Title: Pseudomonas aeruginosa PA3350 Flagella basal body P-ring formation protein FlgA

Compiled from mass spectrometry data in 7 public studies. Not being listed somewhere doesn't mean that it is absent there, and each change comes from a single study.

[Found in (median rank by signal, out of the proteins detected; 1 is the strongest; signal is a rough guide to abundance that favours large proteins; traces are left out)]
  cultured cells (Pseudomonas aeruginosa with Pseudomonas phage WCHPA-P1) [rank 1700 of 3400 (1 study)]
  cultured cells (Pseudomonas aeruginosa with Pseudomonas phage phiKZ) [rank 1700 of 3000 (2 studies, 1100 to 2300)]
  cultured cells [rank 2300 of 3400 (3 studies, 2200 to 2400)]

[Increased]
  oxaborole-resistant mutant 5 vs wild type — Pseudomonas aeruginosa cultured in LB medium to early stationary phase — quantified only in Mutant 5 (n=4)
  oxaborole-resistant mutant 10 vs wild type — Pseudomonas aeruginosa cultured in LB medium to early stationary phase — quantified only in Mutant 10 (n=4)

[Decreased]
  aztreonam (4 h) vs untreated 4 h control — Pseudomonas aeruginosa clinical isolate LESB58 grown in cation-adjusted Mueller-Hinton broth — 4.2x (n=4)
  carbenicillin (4 h) vs untreated 4 h control — Pseudomonas aeruginosa clinical isolate LESB58 grown in cation-adjusted Mueller-Hinton broth — 2.6x (n=4)
  piperacillin (4 h) vs untreated 4 h control — Pseudomonas aeruginosa clinical isolate LESB58 grown in cation-adjusted Mueller-Hinton broth — 4.9x (n=4)